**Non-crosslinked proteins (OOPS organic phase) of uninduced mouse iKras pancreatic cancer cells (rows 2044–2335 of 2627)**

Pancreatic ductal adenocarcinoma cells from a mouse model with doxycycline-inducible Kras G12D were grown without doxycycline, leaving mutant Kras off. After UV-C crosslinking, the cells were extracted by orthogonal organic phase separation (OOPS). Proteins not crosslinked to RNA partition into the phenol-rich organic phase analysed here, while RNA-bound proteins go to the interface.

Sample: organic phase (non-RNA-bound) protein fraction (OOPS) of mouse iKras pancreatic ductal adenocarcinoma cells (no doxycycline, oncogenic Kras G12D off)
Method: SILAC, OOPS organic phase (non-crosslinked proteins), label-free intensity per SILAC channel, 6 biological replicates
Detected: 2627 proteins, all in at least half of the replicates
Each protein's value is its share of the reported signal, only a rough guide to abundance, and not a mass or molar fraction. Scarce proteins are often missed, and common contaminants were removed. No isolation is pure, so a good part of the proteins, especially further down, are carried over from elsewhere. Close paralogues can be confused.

| gene | protein name | share (ppm) | usual location |
| --- | --- | --- | --- |
| Utp4 | U3 small nucleolar RNA-associated protein 4 homolog | 13 | nucleus and nucleolus |
| Srpk1 | SRSF protein kinase 1 | 13 | cytoplasm and nucleus |
| Msto1 | Protein misato homolog 1 | 13 | mitochondrion and cytoplasm |
| L2hgdh | L-2-hydroxyglutarate dehydrogenase, mitochondrial | 13 | mitochondrion |
| Dda1 | DET1- and DDB1-associated protein 1 | 13 |  |
| Lamb1 | Laminin subunit beta-1 | 13 | secreted and extracellular space |
| Trip13 | Pachytene checkpoint protein 2 homolog | 13 |  |
| H1f10 | H1 histone family, member X | 13 |  |
| Errfi1 | ERBB receptor feedback inhibitor 1 | 13 | cytoplasm and cell membrane |
| S100a1 | Protein S100-A1 | 13 | cytoplasm and sarcoplasmic reticulum |
| Mrpl13 | Large ribosomal subunit protein uL13m | 13 | mitochondrion |
| Smarcd3 | SWI/SNF-related matrix-associated actin-dependent regulator of chromatin subfamily D member 3 | 12 | nucleus |
| Pum1 | Pumilio homolog 1 | 12 | cytoplasm and p-body |
| Alkbh5 | RNA demethylase ALKBH5 | 12 | nucleus |
| Mtch1 | Mitochondrial carrier homolog 1 | 12 | mitochondrion |
| Ago2 | Protein argonaute-2 | 12 | cytoplasm and p-body |
| Lactb2 | Endoribonuclease LACTB2 | 12 | mitochondrion |
| Ncln | BOS complex subunit NCLN | 12 | endoplasmic reticulum |
| Ndufa6 | NADH dehydrogenase [ubiquinone] 1 alpha subcomplex subunit 6 | 12 | mitochondrion |
| Tbl3 | Transducin beta-like protein 3 | 12 | nucleus and nucleolus |
| Afg3l2 | Mitochondrial inner membrane m-AAA protease component AFG3L2 | 12 | mitochondrion |
| Ssrp1 | FACT complex subunit SSRP1 | 12 | nucleus and chromosome |
| Pacsin3 | Protein kinase C and casein kinase II substrate protein 3 | 12 | cytoplasm and cell membrane |
| Smg9 | Nonsense-mediated mRNA decay factor SMG9 | 12 |  |
| Emc2 | ER membrane protein complex subunit 2 | 12 | endoplasmic reticulum |
| Ctnnbl1 | Beta-catenin-like protein 1 | 12 | nucleus |
| Sh3pxd2a | SH3 and PX domain-containing protein 2A | 12 | cytoplasm and cell projection |
| Iars2 | Isoleucine--tRNA ligase, mitochondrial | 12 | mitochondrion |
| Tpp1 | Tripeptidyl-peptidase 1 | 12 | lysosome and melanosome |
| Ppan | Suppressor of SWI4 1 homolog | 12 | nucleus and nucleolus |
| Acyp1 | Acylphosphatase-1 | 12 |  |
| Bahd1 | Bromo adjacent homology domain-containing 1 protein | 12 | nucleus and chromosome |
| Enah | Protein enabled homolog | 12 | cytoplasm and cytoskeleton |
| Lztfl1 | Leucine zipper transcription factor-like protein 1 | 12 | cytoplasm |
| Trim47 | E3 ubiquitin-protein ligase TRIM47 | 12 | cytoplasm and nucleus |
| Map3k3 | Mitogen-activated protein kinase kinase kinase 3 | 12 |  |
| Tbcb | Tubulin-folding cofactor B | 12 | cytoplasm and cytoskeleton |
| Ctcf | Transcriptional repressor CTCF | 12 | nucleus and nucleoplasm |
| Ddx20 | Probable ATP-dependent RNA helicase DDX20 | 12 | cytoplasm and nucleus |
| Prpf18 | Pre-mRNA-splicing factor 18 | 12 | nucleus |
| Supt16h | FACT complex subunit SPT16 | 12 | nucleus and chromosome |
| Efl1 | Elongation factor-like GTPase 1 | 12 |  |
| Tp53bp1 | TP53-binding protein 1 | 12 | nucleus and chromosome |
| Nudt5 | ADP-sugar pyrophosphatase | 12 | nucleus |
| Eps8 | Epidermal growth factor receptor kinase substrate 8 | 12 | cytoplasm and cell cortex |
| Ythdf3 | YTH domain-containing family protein 3 | 12 | cytoplasm and cytosol |
| Ppme1 | Protein phosphatase methylesterase 1 | 12 |  |
| Psme3ip1 | PSME3-interacting protein | 12 | nucleus |
| Ppp2r5e | Serine/threonine-protein phosphatase 2A 56 kDa regulatory subunit epsilon isoform | 12 | cytoplasm |
| Stx4 | Syntaxin-4 | 12 | cell membrane and cell projection |
| Mrtfb | Myocardin-related transcription factor B | 12 | nucleus |
| Aven | Cell death regulator Aven | 12 | endomembrane system |
| Rbm5 | RNA-binding protein 5 | 12 | nucleus |
| Mecr | Enoyl-[acyl-carrier-protein] reductase, mitochondrial | 12 | mitochondrion |
| Tsfm | Elongation factor Ts, mitochondrial | 12 | mitochondrion |
| Exosc8 | Exosome complex component RRP43 | 12 | cytoplasm and nucleus |
| Rnf2 | E3 ubiquitin-protein ligase RING2 | 12 | nucleus and cytoplasm |
| Ufm1 | Ubiquitin-fold modifier 1 | 12 | nucleus and cytoplasm |
| Ddx54 | ATP-dependent RNA helicase DDX54 | 12 | nucleus and nucleolus |
| Lamb3 | Laminin subunit beta-3 | 12 | secreted and extracellular space |
| Ablim1 | Actin-binding LIM protein 1 | 11 | cytoplasm and cytoskeleton |
| Aldoc | Fructose-bisphosphate aldolase C | 11 |  |
| Skic3 | Superkiller complex protein 3 | 11 | cytoplasm and nucleus |
| Osgep | tRNA N6-adenosine threonylcarbamoyltransferase | 11 | cytoplasm and nucleus |
| Fastkd2 | FAST kinase domain-containing protein 2, mitochondrial | 11 | mitochondrion |
| Rnmt | mRNA cap guanine-N(7) methyltransferase | 11 | nucleus |
| Pkn1 | Serine/threonine-protein kinase N1 | 11 | cytoplasm and nucleus |
| Ubr5 | E3 ubiquitin-protein ligase UBR5 | 11 | nucleus and cytoplasm |
| Nampt | Nicotinamide phosphoribosyltransferase | 11 | nucleus and cytoplasm |
| Actr10 | Actin-related protein 10 | 11 | cytoplasm and cytoskeleton |
| Smtn | Smoothelin | 11 | cytoplasm and cytoskeleton |
| Enpp1 | Ectonucleotide pyrophosphatase/phosphodiesterase family member 1 | 11 | cell membrane and basolateral cell membrane |
| Birc6 | Dual E2 ubiquitin-conjugating enzyme/E3 ubiquitin-protein ligase BIRC6 | 11 | Golgi and endosome |
| Pom121 | Nuclear envelope pore membrane protein POM 121 | 11 | nucleus and nuclear pore complex |
| Prkra | Interferon-inducible double-stranded RNA-dependent protein kinase activator A | 11 | cytoplasm and perinuclear region |
| Rab11fip1 | Rab11 family-interacting protein 1 | 11 | recycling endosome and cytoplasmic vesicle |
| Utp20 | Small subunit processome component 20 homolog | 11 | nucleus and nucleolus |
| Pola1 | DNA polymerase alpha catalytic subunit | 11 | nucleus and cytoplasm |
| Rprd1b | Regulation of nuclear pre-mRNA domain-containing protein 1B | 11 | nucleus |
| Rfc5 | Replication factor C subunit 5 | 11 | nucleus |
| Tprn | Taperin | 11 | cell projection and stereocilium |
| Polr1c | DNA-directed RNA polymerases I and III subunit RPAC1 | 11 | nucleus and cytoplasm |
| Tpx2 | Targeting protein for Xklp2 | 11 | nucleus and cytoplasm |
| Nup188 | Nucleoporin NUP188 | 11 | nucleus and nuclear pore complex |
| Ppp1r10 | Serine/threonine-protein phosphatase 1 regulatory subunit 10 | 11 | nucleus and chromosome |
| Ranbp10 | Ran-binding protein 10 | 11 | cytoplasm and nucleus |
| Parp3 | Protein mono-ADP-ribosyltransferase PARP3 | 11 | nucleus and chromosome |
| Mrps31 | Small ribosomal subunit protein mS31 | 11 | mitochondrion |
| Rp2 | Protein XRP2 | 11 | cell membrane and cell projection |
| Arid5b | AT-rich interactive domain-containing protein 5B | 11 | nucleus |
| Zc3hav1 | Zinc finger CCCH-type antiviral protein 1 | 11 | cytoplasm and nucleus |
| Nxn | Nucleoredoxin | 11 | cytoplasm and cytosol |
| Inpp1 | Inositol polyphosphate 1-phosphatase | 11 |  |
| Q3U6N9 | UPF0488 protein C8orf33 homolog | 10 |  |
| Specc1l | Cytospin-A | 10 | cytoplasm and cytoskeleton |
| Ddx23 | Probable ATP-dependent RNA helicase DDX23 | 10 |  |
| Ndufb9 | NADH dehydrogenase [ubiquinone] 1 beta subcomplex subunit 9 | 10 | mitochondrion |
| Ptma | Prothymosin alpha | 10 | nucleus |
| Washc5 | WASH complex subunit 5 | 10 | cytoplasm and cytosol |
| Os9 | Protein OS-9 | 10 | endoplasmic reticulum |
| Chaf1b | Chromatin assembly factor 1 subunit B | 10 | nucleus and cytoplasm |
| Eefsec | Selenocysteine-specific elongation factor | 10 | cytoplasm and nucleus |
| Etfdh | Electron transfer flavoprotein-ubiquinone oxidoreductase, mitochondrial | 10 | mitochondrion |
| Nisch | Nischarin | 10 | cell membrane and cytoplasm |
| Septin10 | Septin-10 | 10 | cytoplasm and cytoskeleton |
| Dcaf13 | DDB1- and CUL4-associated factor 13 | 10 | nucleus and nucleolus |
| Abt1 | Activator of basal transcription 1 | 10 | nucleus and nucleolus |
| Pih1d1 | PIH1 domain-containing protein 1 | 10 | nucleus |
| Fam114a1 | Protein Noxp20 | 10 | cytoplasm |
| Sike1 | Suppressor of IKBKE 1 | 10 | cytoplasm |
| Mri1 | Methylthioribose-1-phosphate isomerase | 10 | cytoplasm and nucleus |
| Gnpnat1 | Glucosamine 6-phosphate N-acetyltransferase | 10 | Golgi and endosome membrane |
| Nr3c1 | Glucocorticoid receptor | 10 | cytoplasm and nucleus |
| Clcc1 | Chloride channel CLIC-like protein 1 | 10 | endoplasmic reticulum |
| Ppif | Peptidyl-prolyl cis-trans isomerase F, mitochondrial | 10 | mitochondrion |
| Mrps6 | Small ribosomal subunit protein bS6m | 10 | mitochondrion |
| Champ1 | Chromosome alignment-maintaining phosphoprotein 1 | 10 | nucleus and chromosome |
| Trmt5 | tRNA (guanine(37)-N(1))-methyltransferase | 9.9 | mitochondrion and nucleus |
| Gak | Cyclin-G-associated kinase | 9.9 | cytoplasm and perinuclear region |
| Ppp4r4 | Serine/threonine-protein phosphatase 4 regulatory subunit 4 | 9.9 | cytoplasm |
| Actl6a | Actin-like protein 6A | 9.9 | nucleus |
| Nploc4 | Nuclear protein localization protein 4 homolog | 9.8 | cytoplasm and cytosol |
| Ube2g1 | Ubiquitin-conjugating enzyme E2 G1 | 9.8 |  |
| Mrps7 | Small ribosomal subunit protein uS7m | 9.7 | mitochondrion |
| Hectd1 | E3 ubiquitin-protein ligase HECTD1 | 9.7 |  |
| Rpap1 | RNA polymerase II-associated protein 1 | 9.7 | nucleus |
| Pkd2 | Polycystin-2 | 9.7 | cell projection and cilium membrane |
| Spg21 | Maspardin | 9.7 | cytoplasm |
| Synrg | Synergin gamma | 9.7 | cytoplasm and cytosol |
| Atf7ip | Activating transcription factor 7-interacting protein 1 | 9.7 | nucleus |
| Plekhg3 | Pleckstrin homology domain-containing family G member 3 | 9.7 | cytoplasm and cytoskeleton |
| Mesd | LRP chaperone MESD | 9.7 | endoplasmic reticulum |
| Ankrd50 | Ankyrin repeat domain 50 | 9.7 |  |
| Hip1 | Huntingtin-interacting protein 1 | 9.6 | cytoplasm and nucleus |
| Bpnt1 | 3'(2'),5'-bisphosphate nucleotidase 1 | 9.6 |  |
| Nol7 | U3 small nucleolar RNA-associated protein NOL7 | 9.6 | nucleus and nucleolus |
| Fyttd1 | UAP56-interacting factor | 9.6 | nucleus and nucleoplasm |
| Arhgef17 | Rho guanine nucleotide exchange factor 17 | 9.6 |  |
| Htra1 | Serine protease HTRA1 | 9.6 | cell membrane and secreted |
| Tsc22d1 | TSC22 domain family protein 1 | 9.6 | cytoplasm and nucleus |
| Surf1 | Surfeit locus protein 1 | 9.6 | mitochondrion |
| Asl | Argininosuccinate lyase | 9.5 |  |
| Ado | 2-aminoethanethiol dioxygenase | 9.5 |  |
| Ncs1 | Neuronal calcium sensor 1 | 9.5 | Golgi and postsynaptic density |
| Magi1 | Membrane-associated guanylate kinase, WW and PDZ domain-containing protein 1 | 9.5 | cytoplasm and cell membrane |
| Brix1 | Ribosome biogenesis protein BRX1 homolog | 9.5 | nucleus and nucleolus |
| Atp13a1 | Endoplasmic reticulum transmembrane helix translocase | 9.5 | endoplasmic reticulum |
| Amfr | E3 ubiquitin-protein ligase AMFR | 9.5 | endoplasmic reticulum |
| Akt1 | RAC-alpha serine/threonine-protein kinase | 9.5 | cytoplasm and nucleus |
| Shq1 | Protein SHQ1 homolog | 9.3 | cytoplasm and cytosol |
| Ptk2b | Protein-tyrosine kinase 2-beta | 9.3 | cytoplasm and perinuclear region |
| Map3k2 | Mitogen-activated protein kinase kinase kinase 2 | 9.3 | cytoplasm and nucleus |
| Itpk1 | Inositol-tetrakisphosphate 1-kinase | 9.3 |  |
| Minpp1 | Multiple inositol polyphosphate phosphatase 1 | 9.2 | endoplasmic reticulum and secreted |
| Ilkap | Integrin-linked kinase-associated serine/threonine phosphatase 2C | 9.2 | cytoplasm |
| Rbm12 | RNA-binding protein 12 | 9.2 | nucleus |
| Eif2b2 | Translation initiation factor eIF2B subunit beta | 9.2 | cytoplasm and cytosol |
| Cby1 | Protein chibby homolog 1 | 9.2 | nucleus and cytoplasm |
| Nceh1 | Neutral cholesterol ester hydrolase 1 | 9.2 | cell membrane and microsome |
| Fiz1 | Flt3-interacting zinc finger protein 1 | 9.2 | cytoplasm and nucleus |
| Utp15 | U3 small nucleolar RNA-associated protein 15 homolog | 9.2 | nucleus and nucleolus |
| Nucks1 | Nuclear ubiquitous casein and cyclin-dependent kinase substrate 1 | 9.1 | nucleus and chromosome |
| Mettl26 | Methyltransferase-like 26 | 9.1 |  |
| Pop1 | Processing of precursor 1, ribonuclease P/MRP family, (S. cerevisiae) | 9.1 |  |
| Med10 | Mediator of RNA polymerase II transcription subunit 10 | 9 | nucleus |
| Tpmt | Thiopurine S-methyltransferase | 9 | cytoplasm |
| Bag3 | BAG family molecular chaperone regulator 3 | 9 | nucleus and cytoplasm |
| Mrpl37 | Large ribosomal subunit protein mL37 | 9 | mitochondrion |
| Epha2 | Ephrin type-A receptor 2 | 9 | cell membrane and cell projection |
| Ssr3 | Translocon-associated protein subunit gamma | 9 | endoplasmic reticulum |
| Zfr | Zinc finger RNA-binding protein | 8.9 | nucleus and cytoplasm |
| Ppp1r12c | Protein phosphatase 1 regulatory subunit 12C | 8.9 | cytoplasm and cytoskeleton |
| Heatr3 | HEAT repeat-containing protein 3 | 8.9 |  |
| Rexo4 | RNA exonuclease 4 | 8.9 | nucleus and nucleolus |
| Cwf19l1 | CWF19-like protein 1 | 8.9 |  |
| Nudcd1 | NudC domain-containing protein 1 | 8.9 | cytoplasm and nucleus |
| Cfdp1 | Craniofacial development protein 1 | 8.9 | chromosome and centromere |
| Nmt2 | Glycylpeptide N-tetradecanoyltransferase 2 | 8.8 | cytoplasm and membrane |
| Cpsf1 | Cleavage and polyadenylation specificity factor subunit 1 | 8.8 | nucleus and nucleoplasm |
| Wapl | Wings apart-like protein homolog | 8.8 | nucleus and chromosome |
| Prc1 | Protein regulator of cytokinesis 1 | 8.8 | nucleus and cytoplasm |
| Svil | Supervillin | 8.7 | cell membrane and cytoplasm |
| Oxr1 | Oxidation resistance protein 1 | 8.7 | mitochondrion and nucleus |
| Eloa | Elongin-A | 8.7 | nucleus |
| Crebbp | Histone lysine acetyltransferase CREBBP | 8.7 | cytoplasm and nucleus |
| Gtpbp1 | GTP-binding protein 1 | 8.7 | cytoplasm |
| Rif1 | Telomere-associated protein RIF1 | 8.7 | nucleus and chromosome |
| Gar1 | H/ACA ribonucleoprotein complex subunit 1 | 8.6 | nucleus and nucleolus |
| Macf1 | Microtubule-actin cross-linking factor 1, isoforms 1/2/3/4 | 8.6 | cytoplasm and cytoskeleton |
| Mrps26 | Small ribosomal subunit protein mS26 | 8.5 | mitochondrion |
| Eif1ad | Probable RNA-binding protein EIF1AD | 8.5 | nucleus |
| Sec24a | Protein transport protein Sec24A | 8.5 | cytoplasmic vesicle and copii-coated vesicle membrane |
| Ctsc | Dipeptidyl peptidase 1 | 8.5 | lysosome |
| Stx5 | Syntaxin-5 | 8.5 | endoplasmic reticulum and Golgi |
| Zfpl1 | Zinc finger protein-like 1 | 8.5 | Golgi |
| Eif2b3 | Translation initiation factor eIF2B subunit gamma | 8.5 |  |
| Arhgef40 | Rho guanine nucleotide exchange factor 40 | 8.5 | cytoplasm |
| Crkl | Crk-like protein | 8.5 |  |
| Mid1ip1 | Mid1-interacting protein 1 | 8.4 | nucleus and cytoplasm |
| Camlg | Guided entry of tail-anchored proteins factor CAMLG | 8.4 | endoplasmic reticulum |
| Mrps2 | Small ribosomal subunit protein uS2m | 8.4 | mitochondrion |
| Epn2 | Epsin-2 | 8.4 | cytoplasm |
| Kcmf1 | E3 ubiquitin-protein ligase KCMF1 | 8.4 | cytoplasm and late endosome |
| Thumpd3 | tRNA (guanine(6)-N(2))-methyltransferase THUMP3 | 8.3 | cytoplasm |
| Pex19 | Peroxisomal biogenesis factor 19 | 8.3 | cytoplasm and peroxisome |
| Chp1 | Calcineurin B homologous protein 1 | 8.2 | nucleus and cytoplasm |
| Coq9 | Ubiquinone biosynthesis protein COQ9, mitochondrial | 8.2 | mitochondrion |
| Nhsl1 | NHS-like protein 1 | 8.1 |  |
| Gabpa | GA-binding protein alpha chain | 8.1 | nucleus |
| Chchd5 | Coiled-coil-helix-coiled-coil-helix domain-containing protein 5 | 8.1 | mitochondrion |
| Rps6ka4 | Ribosomal protein S6 kinase alpha-4 | 8.1 | nucleus |
| Dnttip2 | Deoxynucleotidyltransferase terminal-interacting protein 2 | 8.1 | nucleus and nucleolus |
| Slc12a9 | Solute carrier family 12 member 9 | 8.1 | cell membrane and lysosome |
| Mrpl43 | Large ribosomal subunit protein mL43 | 8.1 | mitochondrion |
| Naa10/Naa11 | N-alpha-acetyltransferase 10 | 8.1 | cytoplasm and nucleus |
| Parn | Poly(A)-specific ribonuclease PARN | 8 | nucleus and cytoplasm |
| Med9 | Mediator of RNA polymerase II transcription subunit 9 | 8 | nucleus |
| Mdp1 | Magnesium-dependent phosphatase 1 | 7.9 |  |
| Mccc2 | Methylcrotonoyl-CoA carboxylase beta chain, mitochondrial | 7.9 | mitochondrion |
| Cdc40 | Pre-mRNA-processing factor 17 | 7.9 | nucleus |
| Strn4 | Striatin-4 | 7.9 | cytoplasm and membrane |
| Prkcd | Protein kinase C delta type | 7.9 | cytoplasm and perinuclear region |
| Ppp3ca/Ppp3cb | Protein phosphatase 3 catalytic subunit alpha | 7.8 | cytoplasm and cell membrane |
| Triobp | TRIO and F-actin-binding protein | 7.7 | nucleus and cytoplasm |
| Nsa2 | Ribosome biogenesis protein NSA2 homolog | 7.7 | nucleus and nucleolus |
| Sec62 | Translocation protein SEC62 | 7.7 | endoplasmic reticulum |
| Eif2b4 | Translation initiation factor eIF2B subunit delta | 7.7 | cytoplasm and cytosol |
| Numb | Protein numb homolog | 7.7 | cell membrane and endosome membrane |
| Smad3 | Mothers against decapentaplegic homolog 3 | 7.6 | cytoplasm and nucleus |
| Ppip5k2 | Inositol hexakisphosphate and diphosphoinositol-pentakisphosphate kinase 2 | 7.6 | cytoplasm and cytosol |
| Washc3 | WASH complex subunit 3 | 7.6 | early endosome |
| Cryab | Alpha-crystallin B chain | 7.6 | cytoplasm and cytosol |
| Lig3 | DNA ligase 3 | 7.6 | nucleus |
| Fam98a | Protein FAM98A | 7.6 |  |
| Cwc27 | Spliceosome-associated protein CWC27 homolog | 7.5 | nucleus |
| Prrc1 | Protein PRRC1 | 7.5 | Golgi and cytoplasm |
| Ubl7 | Ubiquitin-like protein 7 | 7.5 |  |
| Zfp36l1 | mRNA decay activator protein ZFP36L1 | 7.5 | nucleus and cytoplasm |
| Cdc42se2 | CDC42 small effector protein 2 | 7.5 | cytoplasm and cytoskeleton |
| Nck2 | Cytoplasmic protein NCK2 | 7.4 | cytoplasm and endoplasmic reticulum |
| Vac14 | Protein VAC14 homolog | 7.4 | endosome membrane and microsome membrane |
| Gstm2/Gstm7/Gstm6 | Glutathione S-transferase Mu 2 | 7.4 | cytoplasm |
| Ints12 | Integrator complex subunit 12 | 7.4 | nucleus |
| Ltbp3 | Latent-transforming growth factor beta-binding protein 3 | 7.4 | secreted and extracellular space |
| Nup133 | Nuclear pore complex protein Nup133 | 7.3 | nucleus and nuclear pore complex |
| Strn3 | Striatin-3 | 7.3 | cytoplasm and membrane |
| Bag5 | BAG family molecular chaperone regulator 5 | 7.3 |  |
| Utp3 | Something about silencing protein 10 | 7.2 | nucleus and nucleolus |
| Scoc | Short coiled-coil protein | 7.1 | Golgi and cytoplasm |
| Mbd2 | Methyl-CpG-binding domain protein 2 | 7.1 | nucleus and chromosome |
| Cherp | Calcium homeostasis endoplasmic reticulum protein | 7.1 | cytoplasm and perinuclear region |
| Atp6v1h | V-type proton ATPase subunit H | 7.1 | cytoplasmic vesicle and clathrin-coated vesicle membrane |
| Zmynd8 | Zinc finger, MYND-type containing 8 | 7 |  |
| Kti12 | Protein KTI12 homolog | 7 |  |
| Ero1a | ERO1-like protein alpha | 7 | endoplasmic reticulum and Golgi |
| Commd8 | COMM domain-containing protein 8 | 7 | cytoplasm and nucleus |
| Nedd1 | Protein NEDD1 | 7 | cytoplasm and cytoskeleton |
| Ppfia3/Ppfia2 | Liprin-alpha-3 | 7 | cytoplasm and cytoplasmic vesicle |
| Rad50 | DNA repair protein RAD50 | 7 | nucleus and chromosome |
| Ctse | Cathepsin E | 7 | endosome |
| Smpd3 | Sphingomyelin phosphodiesterase 3 | 6.9 | Golgi and cell membrane |
| Mak16 | Protein MAK16 homolog | 6.9 | nucleus and nucleolus |
| Tssc4 | U5 small nuclear ribonucleoprotein TSSC4 | 6.9 | nucleus and cytoplasm |
| Cpd | Carboxypeptidase D | 6.9 | cell membrane |
| Skic2 | Superkiller complex protein 2 | 6.9 | nucleus and cytoplasm |
| Anks1a | Ankyrin repeat and SAM domain-containing protein 1A | 6.9 | cytoplasm and cell projection |
| Prpsap2 | Phosphoribosyl pyrophosphate synthase-associated protein 2 | 6.9 |  |
| Mthfd2 | Bifunctional methylenetetrahydrofolate dehydrogenase/cyclohydrolase, mitochondrial | 6.8 | mitochondrion |
| Tmtc3 | Protein O-mannosyl-transferase TMTC3 | 6.8 | membrane and endoplasmic reticulum |
| Gns | N-acetylglucosamine-6-sulfatase | 6.7 | lysosome |
| Gpn1 | GPN-loop GTPase 1 | 6.7 | cytoplasm and nucleus |
| Haus8 | HAUS augmin-like complex subunit 8 | 6.7 | cytoplasm and cytoskeleton |
| Rhoc | Rho-related GTP-binding protein RhoC | 6.7 | cell membrane and cleavage furrow |
| Fkbp11 | Peptidyl-prolyl cis-trans isomerase FKBP11 | 6.7 | membrane |
| Lsm2 | U6 snRNA-associated Sm-like protein LSm2 | 6.7 | nucleus |
| Pwp1 | Periodic tryptophan protein 1 homolog | 6.6 | nucleus and nucleolus |
| Exoc4 | Exocyst complex component 4 | 6.6 | midbody and midbody ring |
| Mef2d | Myocyte-specific enhancer factor 2D | 6.6 | nucleus |
| Dis3l2 | DIS3-like exonuclease 2 | 6.6 | cytoplasm and p-body |
| Armc1 | Armadillo repeat-containing protein 1 | 6.5 | cytoplasm and mitochondrion |
| Trio | Triple functional domain protein | 6.5 | cytoplasm and cell projection |
| Vps37b | Vacuolar protein sorting-associated protein 37B | 6.5 | late endosome membrane |
| Scd2/Scd4/Scd3/… | Stearoyl-CoA desaturase 2 | 6.4 | endoplasmic reticulum and microsome membrane |
| Dctn3 | Dynactin subunit 3 | 6.4 | cytoplasm and cytoskeleton |
| Pus7 | Pseudouridylate synthase 7 homolog | 6.4 | nucleus |
| Aup1 | Lipid droplet-regulating VLDL assembly factor AUP1 | 6.4 | endoplasmic reticulum and lipid droplet |
| Hdac7 | Histone deacetylase 7 | 6.4 | nucleus and cytoplasm |
| Mzt1 | Mitotic-spindle organizing protein 1 | 6.3 | cytoplasm and cytoskeleton |
| Grsf1 | G-rich sequence factor 1 | 6.3 | mitochondrion |
| Nol6 | Nucleolar protein 6 | 6.3 | nucleus and nucleolus |
| Ppp2r5b | Serine/threonine-protein phosphatase 2A 56 kDa regulatory subunit beta isoform | 6.3 | cytoplasm |
| Mcrip1 | Mapk-regulated corepressor-interacting protein 1 | 6.3 | nucleus and cytoplasm |